**Rattus norvegicus N-terminal amino-acid N(alpha)-acetyltransferase NatA (Txnl4a)**

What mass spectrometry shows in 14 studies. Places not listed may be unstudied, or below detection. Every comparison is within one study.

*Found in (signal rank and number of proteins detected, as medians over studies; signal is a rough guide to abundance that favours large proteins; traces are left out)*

- hippocampus | no. 2900 of 8000 (3 studies, 2600 to 5300)
- INS-1E cells | no. 3700 of 10000 (1 study)
- kidney tubules | no. 3200 of 5900 (1 study)
- spinal cord | no. 3400 of 6700 (2 studies, 2500 to 4300)
- bone marrow mesenchymal stromal cells | no. 3600 of 7300 (1 study)
- cultured neuronal cells | no. 3400 of 6300 (1 study)
- heart | no. 3500 of 6400 (3 studies, 2700 to 3700)
- glomerulus | no. 3800 of 6200 (1 study)
- testis | no. 3700 of 5600 (1 study)
- frontal cortex | no. 4200 of 6700 (1 study)

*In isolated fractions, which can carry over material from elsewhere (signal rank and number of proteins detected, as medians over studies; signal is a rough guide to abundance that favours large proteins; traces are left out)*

- INS-1E cells, cytoplasm | no. 2000 of 6800 (1 study)

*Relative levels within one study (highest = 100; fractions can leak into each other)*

- fractions of INS-1E cells: cytoplasm 100, whole 42, membranes 14, nucleus 4

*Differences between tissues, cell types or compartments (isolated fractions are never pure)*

- cytoplasm vs total lysate — Rattus norvegicus INS-1E cells — 1.7× higher (n=3)
- membrane fraction vs total lysate — Rattus norvegicus INS-1E cells — 3.6× lower (n=3)
- nucleus vs total lysate — Rattus norvegicus INS-1E cells — 9.9× lower (n=3)